Anionic metabolites in Fusobacterium nucleatum co-cultured with Streptococcus gordonii across a membrane versus alone

Fusobacterium nucleatum ATCC 25586 was grown for 6 h in a defined medium in the lower chamber of a Transwell plate, with Streptococcus gordonii or medium only in the upper insert. The membrane separates the two species while allowing metabolite exchange, so only F. nucleatum cells were harvested. Anionic metabolites, including nucleotides and organic acids, were profiled by capillary electrophoresis time-of-flight mass spectrometry.

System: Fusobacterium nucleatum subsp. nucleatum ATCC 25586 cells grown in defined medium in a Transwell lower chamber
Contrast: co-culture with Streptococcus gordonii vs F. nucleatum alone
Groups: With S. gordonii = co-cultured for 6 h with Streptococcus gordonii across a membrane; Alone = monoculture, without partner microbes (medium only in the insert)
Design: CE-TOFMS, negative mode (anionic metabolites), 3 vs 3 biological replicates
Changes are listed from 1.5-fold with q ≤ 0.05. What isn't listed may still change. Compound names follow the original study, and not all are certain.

Of 17 compounds tested, 1 was higher and none lower in “With S. gordonii” than in “Alone”.

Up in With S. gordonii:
Metabolite,Fold,Replicates agreeing,q
AMP,3-fold,3/3,0.03

AMP rose about threefold. It belongs to the adenylate pool that also holds ATP and ADP, so a shift in energy metabolism is one possible reading. One metabolite is a narrow basis for such a conclusion.